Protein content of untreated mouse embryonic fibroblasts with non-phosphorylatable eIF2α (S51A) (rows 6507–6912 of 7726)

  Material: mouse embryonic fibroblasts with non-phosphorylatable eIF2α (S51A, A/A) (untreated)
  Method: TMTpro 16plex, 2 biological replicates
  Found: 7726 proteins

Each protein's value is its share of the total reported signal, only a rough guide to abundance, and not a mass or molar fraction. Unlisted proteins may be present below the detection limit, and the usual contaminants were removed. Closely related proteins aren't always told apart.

Rank,Gene,Abundance (ppm)
6507,Slc30a6,8.4
6508,Supt7l,8.3
6509,Sharpin,8.3
6510,Dynlt3,8.3
6511,Ears2,8.3
6512,Dalrd3,8.3
6513,Txnip,8.3
6514,Coro2b,8.3
6515,Tmem222,8.3
6516,Rnf181,8.3
6517,Gdpgp1,8.3
6518,Gfpt2,8.2
6519,Dusp19,8.2
6520,Atf2,8.2
6521,Adprm,8.2
6522,Mrpl54,8.2
6523,Ciao2a,8.2
6524,Fbxo25,8.2
6525,Ttc19,8.2
6526,Impa2,8.2
6527,Scmh1,8.2
6528,Traf5,8.2
6529,Senp6,8.2
6530,Taf3,8.1
6531,Kiaa1549,8.1
6532,Erf,8.1
6533,Maco1,8.1
6534,Znf319,8.1
6535,S100a3,8.1
6536,Ttll1,8
6537,Btbd1,8
6538,Clk4,8
6539,Itgb1bp1,8
6540,Chka,8
6541,Spindoc,8
6542,Mmaa,8
6543,Ddx59,8
6544,Ralgapa2,8
6545,Ferry3,8
6546,Cbx6,8
6547,Prr14,8
6548,Coprs,8
6549,Vcan,8
6550,Mrpl34,8
6551,Ifi205a,8
6552,Cab39l,8
6553,Socs6,8
6554,Mtnd5,8
6555,Vamp5,7.9
6556,Gpr89,7.9
6557,Ankh,7.9
6558,Ift57,7.9
6559,Mafk,7.9
6560,Kansl2,7.9
6561,Cluap1,7.9
6562,Mpnd,7.9
6563,Acap3,7.9
6564,Mgat5,7.9
6565,Dipk1b,7.9
6566,Lrif1,7.9
6567,Scarb1,7.9
6568,Vps54,7.9
6569,Cenps,7.9
6570,Ggh,7.9
6571,Lpin3,7.9
6572,Cnnm3,7.8
6573,Mex3a,7.8
6574,Ift122,7.8
6575,Dusp14,7.8
6576,Ano8,7.8
6577,Slc25a36,7.8
6578,Yipf5,7.8
6579,Q3UUX7,7.8
6580,Gid4,7.8
6581,Bloc1s2,7.8
6582,Pkmyt1,7.8
6583,Fbxw9,7.7
6584,Arl5a/Arl5b/Arl5c,7.7
6585,Zfyve27,7.7
6586,Ndrg2,7.7
6587,Aebp2,7.7
6588,Slc44a1,7.7
6589,Vhl,7.7
6590,Blzf1,7.7
6591,Mpg,7.7
6592,Zmynd19,7.7
6593,Mcrip2,7.7
6594,Znf768,7.7
6595,Pkp1,7.7
6596,Itpkc,7.7
6597,Ttll4,7.6
6598,Nemp1,7.6
6599,Slc39a11,7.6
6600,Fgd6,7.6
6601,Snx15,7.6
6602,Arhgdib,7.6
6603,Phykpl,7.6
6604,Tmem230,7.6
6605,Rftn1,7.6
6606,Zfp36l1,7.6
6607,Rtn4ip1,7.6
6608,Mndal,7.6
6609,Rdh10,7.6
6610,Ppp2r5b,7.6
6611,Cdca7l,7.6
6612,Fnip1,7.6
6613,Stard3,7.5
6614,A430005L14Rik,7.5
6615,Mtnap1,7.5
6616,Ero1b,7.5
6617,Szt2,7.5
6618,Rnf5,7.5
6619,Setd5,7.5
6620,Emsy,7.5
6621,Prdm10,7.5
6622,Ccdc32,7.5
6623,Mllt3,7.5
6624,Rabl2,7.5
6625,Rasa4,7.5
6626,1110065P20Rik,7.5
6627,Ing2,7.5
6628,Rcbtb1,7.5
6629,Zc3h10,7.5
6630,Bicra,7.5
6631,Pfkfb3,7.4
6632,Rbfa,7.4
6633,Arl6ip6,7.4
6634,Zfp275,7.4
6635,Prdm2,7.4
6636,Fut11,7.4
6637,Ccdc120,7.4
6638,Iftap,7.4
6639,Inpp5k,7.4
6640,Dcun1d2,7.4
6641,Col16a1,7.4
6642,Tent4a,7.4
6643,Smug1,7.4
6644,Ing1,7.4
6645,Cep152,7.4
6646,Tgfbr1,7.4
6647,Smad5,7.4
6648,Hps6,7.4
6649,Cenpb,7.4
6650,Chsy1,7.4
6651,Dpy19l4,7.3
6652,Sqle,7.3
6653,Slc19a1,7.3
6654,Grb14,7.3
6655,Gm20441,7.3
6656,Dennd5b,7.3
6657,Sik2,7.3
6658,Kmt2b,7.3
6659,Usp40,7.3
6660,Xpc,7.3
6661,Spop,7.3
6662,Ak5,7.3
6663,Stk35,7.3
6664,Arhgap24,7.2
6665,Ogfod3,7.2
6666,Rps6ka5,7.2
6667,Mink1,7.2
6668,Spice1,7.2
6669,Mfsd1,7.2
6670,Gemin7,7.2
6671,Mtfr2,7.2
6672,Vill,7.2
6673,Tmcc1,7.2
6674,Kctd20,7.2
6675,Ndst2,7.2
6676,Tmem237,7.2
6677,Dock9,7.2
6678,Ccser2,7.2
6679,Tmt1a,7.2
6680,Alkbh7,7.2
6681,Abcb1a,7.2
6682,Dolpp1,7.1
6683,Zfp280b,7.1
6684,Pklr,7.1
6685,Fam118a,7.1
6686,Adarb1,7.1
6687,Tmem97,7.1
6688,Sinhcaf,7.1
6689,Rmi2,7.1
6690,Aff1,7.1
6691,Fig4,7.1
6692,Dvl1,7.1
6693,Postn,7.1
6694,Ifngr1,7.1
6695,Cnst,7
6696,Mier3,7
6697,Coq6,7
6698,Pdss2,7
6699,Slc6a8,7
6700,Gdap2,7
6701,Wee1,7
6702,Slc35b3,7
6703,B3gat3,7
6704,Loxl2,7
6705,Lrig1,6.9
6706,Mlx,6.9
6707,Cep44,6.9
6708,Cinp,6.9
6709,Arhgap19,6.9
6710,Alg11,6.9
6711,Mthfr,6.9
6712,Retreg3,6.9
6713,Mettl8,6.9
6714,Grk5,6.9
6715,Lcmt2,6.9
6716,Znf865,6.9
6717,Ndel1,6.9
6718,Tbc1d24,6.9
6719,Ggt7,6.9
6720,Slc30a5,6.9
6721,Ltbp2,6.9
6722,Phf20,6.8
6723,Cenpt,6.8
6724,Ankrd27,6.8
6725,Tns1,6.8
6726,Sdk2,6.8
6727,Sfxn2,6.8
6728,Fbxo7,6.8
6729,Stat5b,6.8
6730,Nars2,6.8
6731,Sumo1,6.8
6732,Inpp5a,6.8
6733,Cenpi,6.8
6734,Inafm2,6.8
6735,Vgll4,6.7
6736,Mknk1,6.7
6737,Ap1g2,6.7
6738,Crtc3,6.7
6739,Nhsl1,6.7
6740,Slc9a6,6.7
6741,Mrpl35,6.7
6742,Bbs9,6.7
6743,Slc35a1,6.6
6744,Taf1a,6.6
6745,Tmed8,6.6
6746,Pex16,6.6
6747,Tyw5,6.6
6748,Pdzrn4,6.6
6749,Tle5,6.6
6750,Hace1,6.6
6751,Traf7,6.6
6752,Dock3,6.6
6753,Q9D9H8,6.6
6754,Dcbld2,6.6
6755,Ercc5,6.6
6756,Capn15,6.5
6757,Mrs2,6.5
6758,Slc15a4,6.5
6759,Fbxo45,6.5
6760,Bloc1s3,6.5
6761,Cd1d1/Cd1d2,6.5
6762,Mief1,6.5
6763,Kmt2c,6.5
6764,Rnf187,6.5
6765,Usb1,6.5
6766,Dnajb2,6.5
6767,Mcm8,6.4
6768,Ptprs,6.4
6769,Shkbp1,6.4
6770,Gstt3,6.4
6771,Snupn,6.4
6772,Wrap53,6.4
6773,Tcf7,6.4
6774,Crtc1,6.4
6775,Tmem19,6.4
6776,Itfg2,6.4
6777,Plpp1,6.4
6778,Arhgap42,6.3
6779,Tbck,6.3
6780,Hspb6,6.3
6781,Znf511,6.3
6782,Cyp1b1,6.3
6783,Atg13,6.3
6784,Lurap1l,6.3
6785,Trim35,6.3
6786,Als2cl,6.3
6787,E2f6,6.3
6788,Nfatc3,6.3
6789,Cenpp,6.3
6790,Rdh14,6.3
6791,Osbpl5,6.3
6792,C1galt1,6.3
6793,Ngef,6.3
6794,Frmd6,6.3
6795,Sgcd,6.2
6796,H1-2,6.2
6797,Etaa1,6.2
6798,Atp8,6.2
6799,Spns1,6.2
6800,G6pc3,6.2
6801,Dclre1c,6.2
6802,Adgra3,6.2
6803,Dhrsx,6.2
6804,Tmem50a,6.2
6805,1700017B05Rik,6.2
6806,Vcpkmt,6.2
6807,Yipf4,6.2
6808,Plekhm1,6.2
6809,Dhx32,6.2
6810,Nhej1,6.2
6811,Btd,6.1
6812,Ing5,6.1
6813,F2r,6.1
6814,Fbxw17,6.1
6815,Ppp3cb,6.1
6816,Kif5c,6.1
6817,Mvb12b,6.1
6818,Slc25a15,6.1
6819,Phlda1,6.1
6820,Rpl37,6.1
6821,Sidt2,6.1
6822,Adat2,6.1
6823,Bloc1s1,6.1
6824,Igfbp2,6.1
6825,Meis1,6.1
6826,Vcf1,6.1
6827,Mef2a,6.1
6828,Nabp1,6.1
6829,Irak1,6.1
6830,Tcf7l1,6.1
6831,Traf3ip1,6.1
6832,Slc6a9,6.1
6833,Stxbp6,6.1
6834,Rapgef2,6
6835,Dna2,6
6836,Arl13b,6
6837,Znf800,6
6838,Flrt2,6
6839,Ankrd26,6
6840,Gemin8,6
6841,Setd6,6
6842,Gnptab,6
6843,Coq8b,6
6844,Tspan9,5.9
6845,Tmem192,5.9
6846,Chic2,5.9
6847,Ptrhd1,5.9
6848,Ostm1,5.9
6849,Yju2b,5.9
6850,Cenpo,5.9
6851,Rbms3,5.9
6852,Casp12,5.9
6853,Sbf2,5.9
6854,Whr1,5.9
6855,Sfmbt1,5.9
6856,Khnyn,5.9
6857,Gorasp1,5.9
6858,Tcf4,5.9
6859,Pnkd,5.9
6860,Ift88,5.9
6861,Ninj1,5.9
6862,Dusp11,5.9
6863,Tcp11l1,5.8
6864,Ppcdc,5.8
6865,Lyrm2,5.8
6866,Bbip1,5.8
6867,Fahd2a,5.8
6868,N4bp2,5.8
6869,Znf827,5.8
6870,Lzts2,5.8
6871,Abtb3,5.8
6872,Lmo4,5.8
6873,Thbd,5.8
6874,Bach1,5.8
6875,Fbxl12,5.8
6876,Crcp,5.8
6877,Pip4p1,5.8
6878,Ssh1,5.8
6879,Accs,5.8
6880,Itprip,5.7
6881,Ubn1,5.7
6882,Abcd4,5.7
6883,Mid1ip1,5.7
6884,Hoxa3,5.7
6885,Pdzd11,5.7
6886,Nckap5l,5.7
6887,Prr11,5.7
6888,Nhsl3,5.7
6889,Nat2,5.7
6890,Adcy3,5.7
6891,Tmbim6,5.6
6892,Endov,5.6
6893,Sirt4,5.6
6894,Smurf1,5.6
6895,Slc9a1,5.6
6896,Tspyl1,5.6
6897,Pnpla2,5.6
6898,Sema7a,5.6
6899,Rfwd3,5.6
6900,Nebl,5.6
6901,Zbtb2,5.6
6902,Zcchc24,5.5
6903,St3gal4,5.5
6904,Fam13b,5.5
6905,Yif1b,5.5
6906,Slc25a30,5.5
6907,Pax9/Pax1,5.5
6908,Ppl,5.5
6909,Tenm3,5.5
6910,Zfp407,5.5
6911,Cchcr1,5.5
6912,Mustn1,5.5